Bacillus subtilis Stage 0 sporulation protein J (spo0J)

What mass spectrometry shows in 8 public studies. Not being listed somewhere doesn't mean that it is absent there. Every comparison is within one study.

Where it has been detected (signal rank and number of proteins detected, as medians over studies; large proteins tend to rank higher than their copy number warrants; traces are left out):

pellicle biofilm — rank 590 of 2500 (1 study)
cultured cells — rank 510 of 1700 (6 studies, 290 to 800)
spores — rank 720 of 1800 (1 study)

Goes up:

Bacillus subtilis PY79 wild-type cells; 3% ethanol (60 min) vs untreated: 1.6-fold (n=3)
Bacillus subtilis PY79 cells with clean deletion of rsbRA-rsbS and all other stressosome components; 3% ethanol (60 min) vs untreated, in stressosome deletion strain: 1.6-fold (n=3)
Bacillus subtilis cultures grown in LB medium at 37 °C; 60 min at 54 °C vs before heat shock, wild type: 1.7-fold (n=3)
Bacillus subtilis cultures grown in LB medium at 37 °C; 60 min at 54 °C vs before heat shock, ymcA deletion: 1.8-fold (n=3)